## Oryza sativa Os07g0187700 (Os07g0187700 protein)

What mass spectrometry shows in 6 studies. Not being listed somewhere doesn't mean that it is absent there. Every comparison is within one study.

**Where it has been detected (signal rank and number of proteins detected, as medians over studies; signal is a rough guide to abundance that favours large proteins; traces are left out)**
  seedling [no. 1700 of 4200 (1 study)]
  shoot (Oryza sativa with Rhizoctonia solani) [no. 1800 of 4300 (1 study)]
  shoot [no. 1800 of 4300 (1 study)]
  seed [no. 2200 of 6000 (1 study)]
  leaf [no. 2600 of 7700 (4 studies, 740 to 5800)]

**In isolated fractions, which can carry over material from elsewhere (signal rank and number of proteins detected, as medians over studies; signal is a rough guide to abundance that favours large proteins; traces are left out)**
  shoot, extracellular vesicles [no. 1200 of 3900 (1 study)]

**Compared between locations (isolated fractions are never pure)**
  Oryza sativa; seed vs leaf: 3.6-fold lower (n=3)